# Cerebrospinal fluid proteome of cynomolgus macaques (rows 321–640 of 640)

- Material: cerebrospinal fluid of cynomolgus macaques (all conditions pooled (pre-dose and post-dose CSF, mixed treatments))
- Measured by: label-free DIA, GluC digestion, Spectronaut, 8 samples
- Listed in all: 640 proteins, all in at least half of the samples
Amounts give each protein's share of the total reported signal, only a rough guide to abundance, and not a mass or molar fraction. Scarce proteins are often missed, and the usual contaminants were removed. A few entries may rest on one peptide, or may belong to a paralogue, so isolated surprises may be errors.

scavenger receptor cysteine-rich type 1 protein M130 (CD163): 150 ppm; intercellular adhesion molecule 1 (ICAM1): 150 ppm; heat shock cognate 71 kDa protein (HSPA8): 150 ppm; interleukin-18-binding protein (IL18BP): 150 ppm; SLIT and NTRK-like protein 1 (SLITRK1): 150 ppm; multiple epidermal growth factor-like domains protein 9 (MEGF9): 150 ppm; receptor-type tyrosine-protein phosphatase gamma isoform (PTPRG): 150 ppm; tenascin-X isoform X1 (TNXB): 150 ppm; reelin isoform X1 (RELN): 140 ppm.
14-3-3 protein zeta/delta (YWHAZ): 140 ppm; tyrosine-protein kinase receptor UFO (AXL): 140 ppm; integral membrane protein DGCR2/IDD isoform X2 (DGCR2): 140 ppm; ephrin-A1 (EFNA1): 140 ppm; 78 kDa glucose-regulated protein (HSPA5): 140 ppm; creatine kinase M-type (CKM): 140 ppm; secreted frizzled-related protein 4 (SFRP4): 140 ppm; zinc transporter ZIP10 isoform X1 (SLC39A10): 140 ppm; CD14 molecule precursor (CD14): 140 ppm.
Hemoglobin subunit beta (HBB): 140 ppm; attractin isoform X1 (ATRN): 140 ppm; beta-enolase isoform X1 (ENO3): 130 ppm; A disintegrin and metalloproteinase with thrombospondin (ADAMTS1): 130 ppm; N-acetylglucosamine-1-phosphotransferase subunit gamma (GNPTG): 130 ppm; filaggrin-like (LOC102138001): 130 ppm; leucine-rich repeat-containing protein 4B (LRRC4B): 130 ppm; Endothelial cell-selective adhesion molecule (ESAM): 130 ppm; cadherin-5 (CDH5): 130 ppm.
serum amyloid P-component (APCS): 130 ppm; laminin subunit alpha-2 isoform X7 (LAMA2): 130 ppm; sushi domain-containing protein 5 (SUSD5): 130 ppm; lymphatic vessel endothelial hyaluronic acid receptor 1 (LYVE1): 130 ppm; CD99 antigen-like protein 2 isoform X1 (CD99L2): 130 ppm; hemoglobin subunit alpha-1/2/3 (LOC102136846): 130 ppm; galectin-3-binding protein (LGALS3BP): 120 ppm; receptor-type tyrosine-protein phosphatase S isoform X1 (PTPRS): 120 ppm; Phosphoglycerate kinase 1 (PGK1): 120 ppm.
integral membrane protein 2C (ITM2C): 120 ppm; ferritin heavy chain-like (LOC102146520): 120 ppm; fatty acid-binding protein, adipocyte (FABP4): 120 ppm; leucine zipper protein 2 isoform X1 (LUZP2): 120 ppm; inter-alpha-trypsin inhibitor heavy chain H3 (ITIH3): 120 ppm; complement component C8 gamma chain (C8G): 120 ppm; protein HEG homolog 1 (HEG1): 120 ppm; noelin (LOC101925321): 120 ppm; inter-alpha-trypsin inhibitor heavy chain H2 isoform X2 (ITIH2): 120 ppm.
Reticulon-4 receptor (RTN4R): 120 ppm; immunoglobulin superfamily member 1 isoform X1 (IGSF1): 120 ppm; N-acetylglucosamine-6-sulfatase isoform X1 (GNS): 120 ppm; neuritin precursor (NRN1): 120 ppm; leukocyte cell-derived chemotaxin 1 isoform X1 (LECT1): 120 ppm; serine protease HTRA1 (HTRA1): 120 ppm; olfactomedin-like protein 2A isoform X1 (OLFML2A): 120 ppm; protein deglycase DJ-1 isoform X2 (PARK7): 110 ppm; serum amyloid A-4 protein isoform X1 (LOC102141725): 110 ppm.
polypeptide N-acetylgalactosaminyltransferase 2 (GALNT2): 110 ppm; fibulin-2 isoform X1 (FBLN2): 110 ppm; protein shisa-6 homolog (SHISA6): 110 ppm; complement component C6 (C6): 110 ppm; glial fibrillary acidic protein isoform X1 (GFAP): 110 ppm; insulin-like growth factor-binding protein complex acid (IGFALS): 110 ppm; corticosteroid-binding globulin isoform X1 (SERPINA6): 110 ppm; signal peptide, CUB and EGF-like domain-containing (SCUBE2): 110 ppm; V-set and immunoglobulin domain-containing protein 4 (VSIG4): 100 ppm.
hepatocyte growth factor-like protein precursor (MST1): 100 ppm; tyrosine-protein kinase Mer (MERTK): 100 ppm; Dipeptidyl peptidase 1 (CTSC): 100 ppm; mannose-binding protein A-like (LOC102119426): 100 ppm; WAP four-disulfide core domain protein 1 isoform X1 (WFDC1): 100 ppm; chordin isoform X1 (CHRD): 100 ppm; prolow-density lipoprotein receptor-related protein 1 (LRP1): 100 ppm; collectin-12 (COLEC12): 99 ppm; leucine-rich alpha-2-glycoprotein isoform X1 (LRG1): 99 ppm.
contactin-6 (CNTN6): 99 ppm; N-acetylgalactosamine-6-sulfatase (GALNS): 98 ppm; cysteine-rich secretory protein 3 (CRISP3): 97 ppm; testican-1 isoform X1 (SPOCK1): 96 ppm; TGF-beta receptor type-2 isoform X1 (TGFBR2): 96 ppm; vitamin K-dependent protein C isoform X1 (PROC): 96 ppm; tripeptidyl-peptidase 1 precursor (TPP1): 95 ppm; epididymis-specific alpha-mannosidase isoform X1 (MAN2B2): 95 ppm; exostosin-like 2 isoform X1 (EXTL2): 94 ppm.
peroxiredoxin-4 isoform X1 (PRDX4): 93 ppm; lymphocyte antigen 86 (LY86): 93 ppm; complement decay-accelerating factor isoform X7 (CD55): 93 ppm; lactotransferrin (LTF): 92 ppm; beta-hexosaminidase subunit alpha isoform X1 (HEXA): 91 ppm; disintegrin and metalloproteinase domain-containing (ADAM9): 91 ppm; N-acetylmuramoyl-L-alanine amidase (PGLYRP2): 90 ppm; Purkinje cell protein 4 (PCP4): 90 ppm; ficolin-3 isoform X1 (FCN3): 90 ppm.
protocadherin-1 isoform X1 (PCDH1): 90 ppm; myelin-associated glycoprotein isoform X1 (MAG): 90 ppm; metalloproteinase inhibitor 2 (TIMP2): 89 ppm; twisted gastrulation protein homolog 1 precursor (TWSG1): 88 ppm; complement C1q tumor necrosis factor-related protein 5 (C1QTNF5): 88 ppm; hypoxia up-regulated protein 1 isoform X1 (HYOU1): 88 ppm; thioredoxin (TXN): 88 ppm; CD109 antigen (CD109): 88 ppm; chordin-like protein 1 isoform X1 (CHRDL1): 88 ppm.
WAP four-disulfide core domain protein 2 (WFDC2): 87 ppm; protein CREG1 (CREG1): 87 ppm; protein S100-A6 (S100A6): 86 ppm; moesin isoform X1 (MSN): 86 ppm; neural cell adhesion molecule L1 isoform X1 (L1CAM): 86 ppm; brain acid soluble protein 1 (BASP1): 85 ppm; collagen alpha-1(VI) chain (COL6A1): 85 ppm; follistatin-related protein 4 isoform X1 (FSTL4): 84 ppm; plexin-B2 (PLXNB2): 84 ppm.
NT-3 growth factor receptor isoform X1 (NTRK3): 84 ppm; Sodium/potassium-transporting ATPase subunit beta-1 (ATP1B1): 83 ppm; vascular cell adhesion protein 1 (VCAM1): 83 ppm; nidogen-2 isoform X2 (NID2): 80 ppm; L-lactate dehydrogenase A chain (LDHA): 79 ppm; junctional adhesion molecule B (JAM2): 79 ppm; neurofilament medium polypeptide isoform X1 (NEFM): 78 ppm, detected in 7 of 8; immunoglobulin superfamily member 8 (IGSF8): 78 ppm; glutathione peroxidase 3 (GPX3): 78 ppm.
transforming growth factor beta receptor type 3 isoform (TGFBR3): 77 ppm; ecto-ADP-ribosyltransferase 3 (ART3): 77 ppm; beta-mannosidase isoform X3 (MANBA): 77 ppm; semaphorin-4B isoform X1 (SEMA4B): 76 ppm; Aspartate aminotransferase, cytoplasmic (GOT1): 76 ppm; prepronociceptin isoform X1 (PNOC): 75 ppm; immunoglobulin J chain (JCHAIN): 75 ppm; cadherin-11 (CDH11): 75 ppm; complement C5 isoform X1 (C5): 74 ppm.
complement C1r subcomponent-like protein (C1RL): 74 ppm; amyloid protein A (LOC102138293): 74 ppm, detected in 5 of 8; laminin subunit gamma-1 isoform X1 (LAMC1): 74 ppm; Annexin A5 (ANXA5): 72 ppm; parvalbumin alpha (PVALB): 72 ppm; glutathione S-transferase P (GSTP1): 72 ppm; dnaJ homolog subfamily C member 3 isoform X1 (DNAJC3): 71 ppm; neuroendocrine convertase 2 (PCSK2): 71 ppm; protein disulfide-isomerase A3 isoform X1 (PDIA3): 71 ppm.
acyl-CoA-binding protein isoform X1 (DBI): 71 ppm; low-density lipoprotein receptor-related protein 8 (LRP8): 71 ppm; LOW QUALITY PROTEIN: mammalian ependymin-related protein (EPDR1): 71 ppm; allergin-1 isoform X1 (MILR1): 71 ppm; Cytochrome b-c1 complex subunit 6, mitochondrial (UQCRH): 69 ppm; cathepsin Z (CTSZ): 69 ppm; CD9 antigen (CD9): 69 ppm, detected in 7 of 8; cadherin-6 isoform X1 (CDH6): 69 ppm; metalloproteinase inhibitor 1 (TIMP1): 69 ppm.
neutrophil gelatinase-associated lipocalin (LCN2): 68 ppm; insulin-like growth factor-binding protein-like 1 (IGFBPL1): 68 ppm; growth arrest-specific protein 6 (GAS6): 67 ppm; protocadherin gamma-C3 isoform X6 (LOC102120633): 66 ppm; AP-2 complex subunit beta isoform X1 (AP2B1): 65 ppm; hepatocyte growth factor activator (HGFAC): 65 ppm; lysozyme C (LYZ): 65 ppm; protein S100-A7 (LOC102119771): 64 ppm; desmoglein-2 isoform X2 (DSG2): 64 ppm.
vasopressin-neurophysin 2-copeptin (AVP): 64 ppm; latent-transforming growth factor beta-binding protein 1 (LTBP1): 64 ppm; soluble calcium-activated nucleotidase 1 (CANT1): 64 ppm; follistatin-related protein 3 (FSTL3): 63 ppm; seizure protein 6 homolog isoform X3 (SEZ6): 63 ppm; contactin-associated protein-like 4 isoform X1 (CNTNAP4): 62 ppm; Gamma-synuclein (SNCG): 62 ppm; collagen alpha-3(VI) chain isoform X3 (COL6A3): 62 ppm; interleukin-6 receptor subunit beta isoform X1 (IL6ST): 61 ppm.
carbonic anhydrase 1 (CA1): 61 ppm, detected in 7 of 8; complement component C8 beta chain (C8B): 61 ppm; phosphoglycerate mutase 2 (PGAM2): 61 ppm; semaphorin-6A isoform X1 (SEMA6A): 58 ppm; collagen alpha-1(XII) chain isoform X1 (COL12A1): 58 ppm; VPS10 domain-containing receptor SorCS1 isoform X1 (SORCS1): 58 ppm; interleukin-1 receptor type 2 precursor (IL1R2): 57 ppm, detected in 7 of 8; C-reactive protein precursor (CRP): 57 ppm, detected in 7 of 8; proenkephalin-B (PDYN): 57 ppm.
pepsin A-4 (LOC102141865): 56 ppm; pro-cathepsin H (CTSH): 56 ppm; transmembrane protein 59-like (TMEM59L): 56 ppm; coiled-coil domain-containing glutamate-rich protein 2 (CCER2): 56 ppm, detected in 7 of 8; coagulation factor XIII B chain isoform X1 (F13B): 55 ppm; desmoplakin isoform X1 (DSP): 55 ppm; versican core protein isoform X1 (VCAN): 55 ppm; lymphocyte antigen 6H isoform X1 (LY6H): 55 ppm; intelectin-1 (ITLN1): 54 ppm.
peroxiredoxin-2 (PRDX2): 54 ppm; neuronal membrane glycoprotein M6-a (GPM6A): 54 ppm; coagulation factor X (F10): 54 ppm; target of Nesh-SH3 isoform X2 (ABI3BP): 53 ppm; myristoylated alanine-rich C-kinase substrate (MARCKS): 53 ppm; A disintegrin and metalloproteinase with thrombospondin (ADAMTS4): 53 ppm; vimentin (VIM): 52 ppm; 4F2 cell-surface antigen heavy chain (SLC3A2): 52 ppm; aldo-keto reductase family 1 member C1 homolog (AKR1C1): 52 ppm.
14-3-3 protein gamma (YWHAG): 52 ppm; latent-transforming growth factor beta-binding protein 2 (LTBP2): 52 ppm; laminin subunit alpha-4 isoform X1 (LAMA4): 51 ppm; insulin-like growth factor-binding protein 1 (IGFBP1): 51 ppm; prostasin isoform X1 (PRSS8): 51 ppm; pro-FMRFamide-related neuropeptide VF (NPVF): 51 ppm; spondin-2 (SPON2): 51 ppm; collagen alpha-1(V) chain isoform X1 (COL5A1): 50 ppm; collagen alpha-2(VI) chain isoform X1 (COL6A2): 48 ppm.
fibronectin type III domain-containing protein 5 isoform (FNDC5): 48 ppm; laminin subunit gamma-3 (LOC102147194): 48 ppm; complement C3-like (LOC102133895): 47 ppm; cytidine deaminase isoform X1 (CDA): 46 ppm; glycoprotein endo-alpha-1,2-mannosidase-like protein (MANEAL): 45 ppm; complement C1q subcomponent subunit B (C1QB): 45 ppm; disintegrin and metalloproteinase domain-containing (ADAM10): 45 ppm; 3-ketoacyl-CoA thiolase, mitochondrial (ACAA2): 44 ppm; ubiquitin carboxyl-terminal hydrolase isozyme L1 (UCHL1): 44 ppm.
ephrin-A5 isoform X1 (EFNA5): 44 ppm; adhesion G protein-coupled receptor L3 isoform X1 (ADGRL3): 44 ppm; nectin-1 (PVRL1): 44 ppm; protocadherin Fat 2 (FAT2): 43 ppm; immunoglobulin superfamily containing leucine-rich (ISLR): 43 ppm; neuroligin-1 isoform X5 (NLGN1): 43 ppm; tyrosine-protein kinase receptor TYRO3 (TYRO3): 42 ppm; immunoglobulin omega chain-like (LOC107126472): 42 ppm; uncharacterized protein LOC102121772 (LOC102121772): 42 ppm.
protocadherin-17 isoform X3 (PCDH17): 42 ppm; tropomyosin alpha-4 chain (TPM4): 42 ppm; reversion-inducing cysteine-rich protein with Kazal (RECK): 42 ppm; igLON family member 5 isoform X1 (IGLON5): 41 ppm; neurofilament heavy polypeptide (NEFH): 41 ppm; beta-lactoglobulin-1-like (LOC102123571): 41 ppm, detected in 6 of 8; dyslexia-associated protein KIAA0319 homolog isoform X1 (KIAA0319): 40 ppm; UPF0606 protein KIAA1549 homolog isoform X1 (KIAA1549): 40 ppm; neurogenic locus notch homolog protein 2 isoform X1 (NOTCH2): 40 ppm.
kunitz-type protease inhibitor 2 (SPINT2): 40 ppm; probable G-protein coupled receptor 158 (GPR158): 40 ppm; vesicular integral-membrane protein VIP36 (LMAN2): 39 ppm; peroxiredoxin-1 (PRDX1): 39 ppm; apolipoprotein C-I (APOC1): 39 ppm; Apolipoprotein C-II (APOC2): 39 ppm; cadherin-4 (CDH4): 38 ppm; Integral membrane protein 2B (ITM2B): 37 ppm; EGF-containing fibulin-like extracellular matrix protein (EFEMP2): 36 ppm.
brain-specific angiogenesis inhibitor 1 isoform X1 (ADGRB1): 36 ppm; four and a half LIM domains protein 1 isoform X1 (FHL1): 36 ppm; macrophage mannose receptor 1 (MRC1): 35 ppm; glucose-6-phosphate isomerase (GPI): 35 ppm; transaldolase (TALDO1): 35 ppm; immunoglobulin lambda-like polypeptide 5 (IGLL5): 35 ppm, detected in 5 of 8; pleiotrophin isoform X1 (PTN): 35 ppm; nucleobindin-2 isoform X1 (NUCB2): 33 ppm; protein disulfide-isomerase (P4HB): 33 ppm.
zinc-alpha-2-glycoprotein (AZGP1): 32 ppm; cytochrome c (LOC102120205): 32 ppm, detected in 7 of 8; thyroxine-binding globulin isoform X1 (SERPINA7): 32 ppm; Golgi apparatus protein 1 (GLG1): 32 ppm; C-type lectin domain family 11 member A (CLEC11A): 32 ppm, detected in 7 of 8; phospholipase D3 (PLD3): 32 ppm; V-type proton ATPase subunit S1 (ATP6AP1): 31 ppm; receptor-type tyrosine-protein phosphatase F isoform X1 (PTPRF): 31 ppm; vitamin K-dependent protein Z isoform X1 (PROZ): 31 ppm.
disintegrin and metalloproteinase domain-containing (ADAM15): 31 ppm; stanniocalcin-2 isoform X1 (STC2): 31 ppm; cadherin-8 isoform X1 (CDH8): 30 ppm; C4b-binding protein alpha chain isoform X1 (LOC102142263): 30 ppm; brorin (VWC2): 30 ppm; annexin A2 (ANXA2): 30 ppm, detected in 7 of 8; intercellular adhesion molecule 5 (ICAM5): 30 ppm; acetylcholinesterase isoform X2 (ACHE): 29 ppm; fascin (FSCN1): 29 ppm.
integrin beta-like protein 1 (ITGBL1): 29 ppm; catalase (CAT): 28 ppm, detected in 6 of 8; ephrin-B2 (EFNB2): 28 ppm; endonuclease domain-containing 1 protein (ENDOD1): 28 ppm; UPF0454 protein C12orf49 homolog isoform X2 (C11H12orf49): 28 ppm; plasma kallikrein (KLKB1): 27 ppm; soluble scavenger receptor cysteine-rich (SSC5D): 27 ppm; adenylate kinase isoenzyme 1 isoform X1 (AK1): 27 ppm; brother of CDO isoform X1 (BOC): 26 ppm.
GS homeobox 2 (GSX2): 26 ppm; probable ATP-dependent RNA helicase DHX34 (DHX34): 26 ppm; EF-hand calcium-binding domain-containing protein 14 (EFCAB14): 26 ppm; selenium-binding protein 1 (SELENBP1): 26 ppm; aconitate hydratase, mitochondrial isoform X2 (ACO2): 25 ppm; cadherin-7 (CDH7): 25 ppm; inosine-5'-monophosphate dehydrogenase 2 isoform X1 (IMPDH2): 24 ppm, detected in 7 of 8; neuropilin-1 isoform X1 (NRP1): 24 ppm; lactadherin precursor (MFGE8): 23 ppm.
pappalysin-2 (PAPPA2): 23 ppm, detected in 7 of 8; protein disulfide-isomerase A4 (PDIA4): 23 ppm; follistatin-related protein 5 isoform X4 (FSTL5): 22 ppm; leucine-rich repeat neuronal protein 1 (LRRN1): 22 ppm; complement C1q tumor necrosis factor-related protein 1 (C1QTNF1): 22 ppm; contactin-associated protein-like 2 isoform X2 (CNTNAP2): 22 ppm, detected in 6 of 8; Golgi integral membrane protein 4-like (LOC102122037): 22 ppm; cysteine-rich protein 1 (CRIP1): 22 ppm; folate receptor alpha (FOLR1): 21 ppm.
RGM domain family member B isoform X1 (RGMB): 21 ppm; protein S100-A9 (S100A9): 21 ppm, detected in 7 of 8; gamma-glutamylcyclotransferase isoform X1 (GGCT): 21 ppm, detected in 7 of 8; MANSC domain-containing protein 1 isoform X1 (MANSC1): 20 ppm; lysosomal alpha-glucosidase (GAA): 20 ppm; glycerol-3-phosphate dehydrogenase (GPD1): 19 ppm; Palmitoyl-protein thioesterase 1 (PPT1): 19 ppm; Zinc finger C2HC domain-containing protein 1C (ZC2HC1C): 18 ppm; actin, aortic smooth muscle (ACTA2): 17 ppm, detected in 5 of 8.
lysosomal Pro-X carboxypeptidase isoform X1 (PRCP): 17 ppm; connective tissue growth factor precursor (CTGF): 16 ppm; hyaluronidase-1 isoform X1 (HYAL1): 15 ppm, detected in 7 of 8; protein S100-B (S100B): 15 ppm; elongation factor 1-alpha 1 (EEF1A1): 14 ppm; Rab GDP dissociation inhibitor alpha (GDI1): 13 ppm; receptor-type tyrosine-protein phosphatase-like N (PTPRN): 12 ppm, detected in 6 of 8; Metallothionein-3 (MT3): 12 ppm; transferrin receptor protein 1 (TFRC): 12 ppm, detected in 7 of 8.
fatty acid-binding protein, epidermal (FABP5): 11 ppm, detected in 7 of 8; Citrate synthase, mitochondrial (CS): 11 ppm, detected in 4 of 8; pantetheinase (LOC102139623): 10 ppm; complement C3 (LOC102133501): 9.9 ppm, detected in 7 of 8; granulins precursor (GRN): 8.5 ppm; complement C4-A (LOC102123546): 8.3 ppm, detected in 5 of 8; 10 kDa heat shock protein, mitochondrial (LOC102114836): 6.8 ppm, detected in 7 of 8; sequestosome-1 isoform X1 (SQSTM1): 6.6 ppm, detected in 6 of 8; epidermal growth factor receptor isoform X1 (EGFR): 6.1 ppm.
reticulocalbin-1 (RCN1): 5.5 ppm; EMILIN1: 5.1 ppm, detected in 4 of 8; desmocollin-2 isoform X1 (DSC2): 5 ppm; protein S100-A4 (S100A4): 2.5 ppm, detected in 7 of 8; protein FAM19A2 (FAM19A2): 2.4 ppm, detected in 7 of 8.